# Drosophila melanogaster plx – Pollux, isoform F

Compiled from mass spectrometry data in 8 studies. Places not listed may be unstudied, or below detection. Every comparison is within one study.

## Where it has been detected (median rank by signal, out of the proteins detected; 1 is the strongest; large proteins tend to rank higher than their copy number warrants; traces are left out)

larva | no. 1300 of 5000 (1 study)
prepupa | no. 1500 of 6900 (1 study)
head | no. 2100 of 5800 (2 studies, 1900 to 2200)
S2R+ cells | no. 2900 of 4200 (1 study)

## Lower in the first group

indirect flight muscles of adult Drosophila melanogaster; salm knockdown vs wild type: 6.7-fold (n=2)
Drosophila S2R+ cells; Fl(2)d knockdown vs lacZ control knockdown: 1.6-fold (n=4)
Drosophila S2R+ cells; Virilizer knockdown vs lacZ control knockdown: 1.5-fold (n=4)

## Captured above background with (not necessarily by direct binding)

DNA pull-downs of in vitro assembled chromatin from Drosophila melanogaster embryo extract incubated with adult head nuclear extract; meta-loop anchor L34_A39 DNA vs control DNA pull-down: quantified only in anchor L34_A39 (n=3)
DNA pull-downs of in vitro assembled chromatin from Drosophila melanogaster embryo extract incubated with adult head nuclear extract; meta-loop anchor L34_A42 DNA vs control DNA pull-down: quantified only in anchor L34_A42 (n=3)
immunoprecipitates from synaptosome preparations of adult Drosophila melanogaster heads; anti-BRP immunoprecipitation vs IgG control: 8.6-fold (n=4)
streptavidin pull-downs of biotinylated proteins from flies with pan-neuronal expression of TurboID-Rab2; active TurboID-Rab2 Q65L vs inactive TurboID-Rab2 S20N: 3.7-fold (n=4)

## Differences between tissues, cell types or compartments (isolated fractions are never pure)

Drosophila melanogaster; jump muscle vs flight muscle: 4-fold lower (n=2)